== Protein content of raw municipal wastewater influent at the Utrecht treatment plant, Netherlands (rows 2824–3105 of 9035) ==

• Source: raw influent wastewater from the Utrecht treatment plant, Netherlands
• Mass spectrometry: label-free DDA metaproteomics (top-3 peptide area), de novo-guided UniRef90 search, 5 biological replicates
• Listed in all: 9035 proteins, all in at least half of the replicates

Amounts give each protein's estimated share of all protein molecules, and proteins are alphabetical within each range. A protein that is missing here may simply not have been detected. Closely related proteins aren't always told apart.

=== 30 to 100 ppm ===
ABC transporter substrate-binding protein (A0A0Q7L2T5); Large ribosomal subunit protein uL24 (A0A143G6Q0); IMP cyclohydrolase (A0A1C5KYF9); Autoinducer 2-binding protein lsrB (A0A1C5LBH0); Maltose-binding periplasmic proteins/domains (A0A1C5Q916); Large ribosomal subunit protein uL11 (A0A1C6HIE9); Polyribonucleotide nucleotidyltransferase (A0A1D9CZX7); Formate acetyltransferase (A0A1H2TBG2).
Phosphoenolpyruvate carboxykinase (ATP) (A0A1H3K8E2); Glyceraldehyde-3-phosphate dehydrogenase (A0A1H3VG98); Flagellin (A0A1I5FPM8); Ketol-acid reductoisomerase (NADP(+)) (A0A1J0LK26); ATP-dependent Clp protease ATP-binding subunit ClpX (A0A1J4TMY4); Large ribosomal subunit protein uL2 (A0A1N6ZQC1); RagB/SusD family nutrient uptake outer membrane protein (A0A1Y4AL70); SLH domain-containing protein (A0A1Y4RQG0).
Small ribosomal subunit protein uS2 (A0A2G2G5N1); Elongation factor Tu (A0A2G2H7S1); Transcription termination/antitermination protein NusA (A0A2N6FT91); Large ribosomal subunit protein uL5 (A0A2S4KD03); Big-1 domain-containing protein (A0A2Z2LMI5); Ketol-acid reductoisomerase (NADP(+)) (A0A353Y8I4); Pyruvate:ferredoxin (Flavodoxin) oxidoreductase (A0A3D2ACP8); Uncharacterized protein (A0A3D3EIH3).
Flagellin (A0A3D4Y1X2); Small ribosomal subunit protein uS5 (A0A3N1WNM6); Flagellin (A0A410PNR3); Uncharacterized protein (A0A413K7T8); Nitrate reductase (A0A4Q1A5B7); Transporter (A0A4R0XQE0); Ketol-acid reductoisomerase (NADP(+)) (A0A5C7ZHT2); Isocitrate lyase (A0A6N0BNJ4).
30S ribosomal protein S1 (A0A7K1X2L8); Co-chaperonin GroES (A0A7L5RY95); polyribonucleotide nucleotidyltransferase (A0A7U6KKN7); Metapyrocatechase (A0A7W5GWS8); L-type lectin-like domain-containing protein (A0A8C2NIX5) from Capra hircus; L-type lectin-like domain-containing protein (A0A8C2NJT2) from Capra hircus; Myosin motor domain-containing protein (A0A8C2SHU4) from Capra hircus; Phosphoenolpyruvate carboxykinase (ATP) (A0A8J6Y6F3).
Pyruvate phosphate dikinase (A0A928J7T9); Aspartate carbamoyltransferase (A0A939V9T9); Branched-chain-amino-acid aminotransferase (A0A940Q0B4); Pyruvate phosphate dikinase (A0A943S481); UvrABC system protein A (A0A954GJ40); Glutamate dehydrogenase (A0A9D7GM85); Aspartate carbamoyltransferase (A0A9D8MJZ7); Rubrerythrin family protein (A0A9E0GPH2).
DNA starvation/stationary phase protection protein (A0A9E0GQP5); Fimbrial protein pilin (A0A9J9FYE2); Amino acid ABC transporter periplasmic amino acid-binding protein (AACT_0535) from Arcobacter acticola; Alkyl hydroperoxide reductase C (ahpC) from Moraxella ovis; Polynucleotide phosphorylase/polyadenylase (AN672_29700) from Citrobacter freundii; 21 kDa seed protein (ASP) from Theobroma cacao; ATP synthase subunit alpha (atpA) from Porcincola intestinalis; Mucin-1 (B4DWK6) from Homo sapiens.
Biopolymer transport protein (BHV80_00850) from Phocaeicola vulgatus; Cell surface protein (BN509_00056) from Phocaeicola coprocola; Lipoprotein (BvMPK_0766) from Phocaeicola vulgatus; Outer membrane transport family protein (C3729_07115) from Cloacibacterium normanense; Glutamate dehydrogenase (C3RBM1); Type IV pilus biogenesis and competence protein PilQ (C7H73_14225) from Pulveribacter suum; Carbonic anhydrase (canB) from Arcobacter ellisii; Carbamoyl phosphate synthase small chain (carA_1) from Acinetobacter bereziniae.
Carbamoyl phosphate synthase large chain (carB) from Acinetobacter baylyi; Type IV pilus biogenesis and competence protein PilQ (CBP36_15785) from Acidovorax carolinensis; C4-dicarboxylate ABC transporter (CJ668_01870) from Aliarcobacter cryaerophilus; Outer membrane protein beta-barrel domain-containing protein (CJ670_00600) from Aliarcobacter cryaerophilus; NPC intracellular cholesterol transporter 2 (CR201_G0037690) from Pongo abelii; Cold-shock protein (CRU90_00665) from Arcobacter cloacae; Phasin protein (DFP89_1049) from Paracoccus lutimaris; OmpA-like domain-containing protein (DHW31_00990) from Bacteroides graminisolvens.
Acyl-CoA dehydrogenase (DW001_08475) from Agathobacter rectalis; TonB-dependent receptor (DW250_13580) from Segatella copri; SusD and RagB-like outer membrane lipoprotein (DW783_00535) from Phocaeicola vulgatus; SusD/RagB family nutrient-binding outer membrane lipoprotein (DWW27_02795) from Phocaeicola vulgatus; SusD/RagB family nutrient-binding outer membrane lipoprotein (DXD46_01940) from Phocaeicola vulgatus; SusD/RagB family nutrient-binding outer membrane lipoprotein (E1I98_22575) from Phocaeicola dorei; Tetratricopeptide repeat protein (EII40_01340) from Tannerella forsythia; K Homology domain-containing protein (EIMP300_20150) from Escherichia coli.
Enolase (eno) from Pseudolactococcus piscium; Porin family protein (ES754_06780) from Psychrobacter frigidicola; Electron transfer flavoprotein subunit alpha (etfA1) from Vescimonas coprocola; Formate C-acetyltransferase (EUBHAL_00087) from Anaerobutyricum hallii; Putative porin (EV674_12521) from Simplicispira metamorpha; OmpA family protein (EXN75_03960) from Segatella hominis; TonB-dependent receptor (EXN75_10060) from Segatella hominis; Type IV pilus secretin PilQ (EXZ61_17335) from Rhodoferax aquaticus.
Outer membrane protein (F3PI90); TonB-dependent receptor (F7D25_08000) from Segatella copri; Glycoside hydrolase family 13 protein (F7D25_12415) from Segatella copri; Glycoside hydrolase family 13 protein (F7D73_07985) from Segatella copri; Peptidyl-prolyl cis-trans isomerase (F994_01413) from Acinetobacter bohemicus; Malonyl CoA-acyl carrier protein transacylase (fabD) from Aliarcobacter cryaerophilus; Formate--tetrahydrofolate ligase (fhs) from Mordavella massiliensis; Flagellin (flaB_1) from Roseburia inulinivorans.
30S ribosomal protein S1 (FOZ74_00210) from Comamonas flocculans; formate--tetrahydrofolate ligase (FYJ57_15130) from Oliverpabstia intestinalis; SusD/RagB family nutrient-binding outer membrane lipoprotein (GAS29_04675) from Phocaeicola vulgatus; MotA/TolQ/ExbB proton channel family protein (GAY79_09135) from Phocaeicola vulgatus; Glutamate dehydrogenase (gdh) from Hoylesella buccalis; Glutamate dehydrogenase (gdhB) from Phocaeicola vulgatus; Serine hydroxymethyltransferase (glyA) from Acinetobacter cumulans; Serine hydroxymethyltransferase (glyA_1) from Aliarcobacter thereius.
2 3-bisphosphoglycerate-independent phosphoglycerate mutase (gpmI) from Cloacibacterium normanense; Co-chaperonin GroES (groES) from Pseudomonas savastanoi; Co-chaperonin GroES (groES) from Stutzerimonas stutzeri; Chaperonin GroEL (groL) from Vandammella animalimorsus; 11S globulin seed storage protein G3 (HAG3) from Helianthus annuus; Hemoglobin subunit beta (HBB) from Gallus gallus; DUF4988 domain-containing protein (HMPREF1058_01365) from Phocaeicola vulgatus; SusD/RagB family nutrient-binding outer membrane lipoprotein (HMPREF1058_01780) from Phocaeicola vulgatus.
Susd and RagB outer membrane lipoprotein (HMPREF1064_01739) from Phocaeicola dorei; Fructose-bisphosphate aldolase (HMPREF1171_04343) from Aeromonas dhakensis; Lipoyl-binding domain-containing protein (HMPREF9453_01387) from Dialister succinatiphilus; Outer membrane protein OmpA-like peptidoglycan-associated protein (IP97_02456) from Flavobacterium cheniae; Major outer membrane protein OmpA (JCM15093_1903) from Bacteroides graminisolvens; Kinesin-like protein (JEQ12_008705) from Ovis aries; Flagellin (JK634_13940) from Clostridium paridis; Porin (K0HWQ1).
11-S seed storage protein plant (LEGA) from Helianthus annuus; Vesicular integral-membrane protein VIP36 (LMAN2) from Homo sapiens; Histone H4 (LOC104991099) from Bison bison; 11S globulin seed storage protein 2-like (LOC111467114) from Cucurbita maxima; Dihydrolipoyl dehydrogenase (lpdG) from Pseudomonas fragi; Methylglyoxal synthase (mgsA) from Phocaeicola vulgatus; Mucin-1 (MUC1) from Pan troglodytes; Mucin-1 (MUC1) from Homo sapiens.
Myosin regulatory light chain 11 (MYL11) from Gallus gallus; Acyl-CoA dehydrogenase (N9QN09); Dihydrodipicolinate synthase family protein (nanA) from Phocaeicola vulgatus; NPC intracellular cholesterol transporter 2 (NPC2) from Homo sapiens; NPC intracellular cholesterol transporter 2 (NPC2) from Pan troglodytes; NPC intracellular cholesterol transporter 2 (NPC2) from Gorilla gorilla; Ornithine carbamoyltransferase (otcC-2) from Laribacter hongkongensis; Non-specific lipid-transfer protein (P24296) from Triticum aestivum.
Pyridoxal 5'-phosphate synthase subunit PdxS (pdxS) from Xylanibacter ruminicola; Major antigenic peptide / PpiC-type peptidyl-prolyl cis-trans isomerase (peb4) from Arcobacter acticola; ATP-dependent 6-phosphofructokinase (pfkA) from Cloacibacterium normanense; Phosphoglycerate kinase (pgk) from Streptococcus pneumoniae; Type IV pilus biogenesis and competence protein PilQ (pilQ) from Alicycliphilus denitrificans; Polyribonucleotide nucleotidyltransferase (pnp) from Citrobacter koseri; Polyribonucleotide nucleotidyltransferase (pnp) from Buttiauxella brennerae; Polyribonucleotide nucleotidyltransferase (pnp) from Psychrobacter arcticus.
polyribonucleotide nucleotidyltransferase (pnp_2) from Escherichia coli; polyribonucleotide nucleotidyltransferase (pnp_3) from Raoultella planticola; Polyribonucleotide nucleotidyltransferase (pnp_3) from Citrobacter koseri; Phosphoenolpyruvate synthase (ppsA) from Diaphorobacter ruginosibacter; Zinc-dependent peptidase M16 family (pqqL) from Aliarcobacter cibarius; Phosphate acetyltransferase (pta) from Aliarcobacter butzleri; Phosphate acetyltransferase (pta) from Mediterraneibacter catenae; Aspartate carbamoyltransferase (pyrB) from Prevotella dentalis.
Aspartate carbamoyltransferase (pyrB) from Segatella hominis; cDNA FLJ41552 fis clone COLON2004478 highly similar to Protein Tro alpha1 H myeloma (Q6ZW64) from Homo sapiens; SusD/RagB family nutrient-binding outer membrane lipoprotein (QNN11_01335) from Phocaeicola dorei; Pyridoxal 5'-phosphate synthase subunit PdxS (R6W126); Type IV pilus biogenesis and competence protein PilQ (RP29_07290) from Acidovorax temperans; 50S ribosomal protein L1 (rplA) from Arcobacter aquimarinus; Large ribosomal subunit protein uL2 (rplB) from Proteus mirabilis; Large ribosomal subunit protein uL2 (rplB) from Klebsiella pneumoniae.
Large ribosomal subunit protein uL2 (rplB) from Intestinirhabdus alba; Large ribosomal subunit protein uL2 (rplB) from Salmonella derby; 50S ribosomal protein L2 (rplB_2) from Salmonella enterica; Large ribosomal subunit protein uL3 (rplC) from Hallella multisaccharivorax; Large ribosomal subunit protein uL10 (rplJ) from Cloacibacterium normanense; Large ribosomal subunit protein uL11 (rplK) from Bacteroides stercorirosoris; Large ribosomal subunit protein uL11 (rplK) from Jilunia laotingensis; Large ribosomal subunit protein bL21 (rplU) from Faecalibacterium cf..
Large ribosomal subunit protein uL22 (rplV) from Pseudomonas paraeruginosa; Large ribosomal subunit protein bL25 (rplY) from Segatella copri; Large ribosomal subunit protein bL28 (rpmB) from Amnimonas aquatica; Large ribosomal subunit protein bL28 (rpmB) from Hallella multisaccharivorax; DNA-directed RNA polymerase beta' subunit (rpoC) from Arcobacter suis; 30S ribosomal protein S1 (rpsA) from Flavobacterium glycines; Small ribosomal subunit protein uS5 (rpsE) from Tibeticola sediminis; 30S ribosomal protein S8 (rpsH) from Aeromonas media.
Small ribosomal subunit protein uS12 (rpsL) from Pseudomonas entomophila; Small ribosomal subunit protein uS13 (rpsM) from Chryseobacterium indologenes; Small ribosomal subunit protein bS16 (rpsP) from Jeotgalibaca dankookensis; Secretin (RS694_16335) from Rhodoferax saidenbachensis; Amino acid ABC transporter substrate-binding protein PAAT family (SAMN02745977_00056) from Brachymonas denitrificans; Cysteine synthase (SAMN02746091_01101) from Caloramator proteoclasticus; Type IV pilus biogenesis and competence protein PilQ (SAMN04489708_11927) from Paracidovorax cattleyae; Flagellin (SAMN05216537_103139) from Lachnospira multipara.
Outer membrane protein (Porin) (SAMN05428957_11220) from Oryzisolibacter propanilivorax; Type IV pilus biogenesis and competence protein PilQ (SAMN05428957_11269) from Oryzisolibacter propanilivorax; Protein translocase subunit SecA (secA) from Pseudotamlana carrageenivorans; Antileukoproteinase (SLPI) from Homo sapiens; Aldehyde dehydrogenase EutE (sucD) from Anaerobutyricum hallii; Acetoacetyl-CoA reductase PhbB1 (Tharo_1157) from Thauera aromatica; Outer membrane protein A (Tola_1133) from Tolumonas auensis; Thioredoxin (trxA) from Malaciobacter pacificus.
Elongation factor Ts (tsf) from Desemzia incerta; Elongation factor Tu (tuf) from Stakelama tenebrarum; 30S ribosomal protein S8 (UniRef100_UPI0002E69315); SusD/RagB family nutrient-binding outer membrane lipoprotein (UniRef100_UPI00033D0193); aspartate ammonia-lyase (UniRef100_UPI0003D8454D); SusD/RagB family nutrient-binding outer membrane lipoprotein (UniRef100_UPI0004DA8CB3); 30S ribosomal protein S8 (UniRef100_UPI00051B0C28); 30S ribosomal protein S8 (UniRef100_UPI0005A90533).
30S ribosomal protein S8 (UniRef100_UPI0005B233A8); 30S ribosomal protein S8 (UniRef100_UPI00068133D4); 30S ribosomal protein S8 (UniRef100_UPI000A1F8B18); 30S ribosomal protein S8 (UniRef100_UPI000DD0709B); NADP-specific glutamate dehydrogenase (UniRef100_UPI000E527297); SusD/RagB family nutrient-binding outer membrane lipoprotein (UniRef100_UPI00111117D0); DctP family TRAP transporter solute-binding subunit (UniRef100_UPI00112F22B3); cytochrome-c oxidase cbb3-type subunit I (UniRef100_UPI00112F29AA).
SusD/RagB family nutrient-binding outer membrane lipoprotein (UniRef100_UPI00123109FE); 50S ribosomal protein L11 (UniRef100_UPI0013CFB927); SusD/RagB family nutrient-binding outer membrane lipoprotein (UniRef100_UPI001585B367); NADP-specific glutamate dehydrogenase (UniRef100_UPI0018764487); SusD/RagB family nutrient-binding outer membrane lipoprotein (UniRef100_UPI00189BD52D); aspartate ammonia-lyase (UniRef100_UPI0019216100); aspartate ammonia-lyase (UniRef100_UPI00196BACB9); 30S ribosomal protein S8 (UniRef100_UPI001BD0A8CB).
SusD/RagB family nutrient-binding outer membrane lipoprotein (UniRef100_UPI001C015B83); SusD/RagB family nutrient-binding outer membrane lipoprotein (UniRef100_UPI001C2338A0); SusD/RagB family nutrient-binding outer membrane lipoprotein (UniRef100_UPI001C24E343); MotA/TolQ/ExbB proton channel family protein (UniRef100_UPI001C38292C); ribose-phosphate pyrophosphokinase (UniRef100_UPI0020C5B59D); hypothetical protein (UniRef100_UPI00214E728D); DctP family TRAP transporter solute-binding subunit (UniRef100_UPI0021B221AA); DctP family TRAP transporter solute-binding subunit (UniRef100_UPI0021B54830).
DctP family TRAP transporter solute-binding subunit (UniRef100_UPI0021B558AC); 30S ribosomal protein S8 (UniRef100_UPI002258F826); tetratricopeptide repeat protein (UniRef100_UPI0022DF8716); SusD/RagB family nutrient-binding outer membrane lipoprotein (UniRef100_UPI0022E1F3F2); NADP-specific glutamate dehydrogenase (UniRef100_UPI0022E483FE); cell surface protein (UniRef100_UPI00234DA22C); NADP-specific glutamate dehydrogenase (UniRef100_UPI0023C936A5); OmpA family protein (UniRef100_UPI0023F302C4).
OmpA family protein (UniRef100_UPI00240A3D93); PL29 family lyase N-terminal domain-containing protein (UniRef100_UPI002432D780); MotA/TolQ/ExbB proton channel family protein (UniRef100_UPI0025A30CFD); 30S ribosomal protein S8 (UniRef100_UPI002646FD60); PL29 family lyase N-terminal domain-containing protein (UniRef100_UPI002675B172); PL29 family lyase N-terminal domain-containing protein (UniRef100_UPI0026DB0B21); tetratricopeptide repeat protein (UniRef100_UPI0026EA7D07); OmpA family protein (UniRef100_UPI00280B928B).
30S ribosomal protein S8 (UniRef100_UPI002B2510C2); hypothetical protein (UniRef100_UPI00300F7238); Mucin-1 (UniRef90_UPI000068390C); adenylate kinase (UniRef90_UPI00047C4A05); type IV pilus secretin PilQ (UniRef90_UPI000481D2A3); porin (UniRef90_UPI00058A4508); polyribonucleotide nucleotidyltransferase (UniRef90_UPI0005CBD16A); serine hydroxymethyltransferase (UniRef90_UPI0008173346).
type IV pilus secretin PilQ (UniRef90_UPI000832745C); carbamoyl-phosphate synthase large subunit (UniRef90_UPI000B68BBF2); type I glyceraldehyde-3-phosphate dehydrogenase (UniRef90_UPI000C08C917); NADP-dependent isocitrate dehydrogenase (UniRef90_UPI000EF4F07B); phasin family protein (UniRef90_UPI0010F6CDAB); L-arabinose isomerase (UniRef90_UPI00156D78A8); 30S ribosomal protein S12 (UniRef90_UPI001627D033); 30S ribosomal protein S12 (UniRef90_UPI001669C609).
30S ribosomal protein S12 (UniRef90_UPI00167BD2E8); YadA-like family protein (UniRef90_UPI001918F3DE); uncharacterized protein LOC103173099 (UniRef90_UPI001C3FE96C); aspartate carbamoyltransferase (UniRef90_UPI001CB5CEEB); type IV pilus secretin PilQ (UniRef90_UPI001CF837C3); DUF4214 domain-containing protein (UniRef90_UPI001EFC88C6); hypothetical protein (UniRef90_UPI00214E728D); mucin-1 isoform X1 (UniRef90_UPI0024462BEF).
hypothetical protein (UniRef90_UPI00258F82DE); hypothetical protein (UniRef90_UPI0026086DC9); S-layer homology domain-containing protein (UniRef90_UPI00265E7A54); 50S ribosomal protein L22 (UniRef90_UPI002730BB18); hypothetical protein (UniRef90_UPI00273AB4E6); porin family protein (UniRef90_UPI00273B9E06); RagB/SusD family nutrient uptake outer membrane protein (UniRef90_UPI0027E24E2D); type I glyceraldehyde-3-phosphate dehydrogenase (UniRef90_UPI002842A052).
type IV pilus secretin PilQ (UniRef90_UPI00286A5193); ABC transporter ATP-binding protein (UniRef90_UPI0028EFCEA8); sorbitol-6-phosphate dehydrogenase (UniRef90_UPI0029305C53); flagellin (UniRef90_UPI002B24CD8A); isocitrate lyase (UniRef90_UPI002B5A1EBE); porin (UniRef90_UPI002C1C95B5); catechol 2 3-dioxygenase (UniRef90_UPI002DD6385E); acetoacetyl-CoA reductase (UniRef90_UPI002FCB8309).
hypothetical protein (UniRef90_UPI002FEF9905); Dihydrolipoyl dehydrogenase (X2HBX6).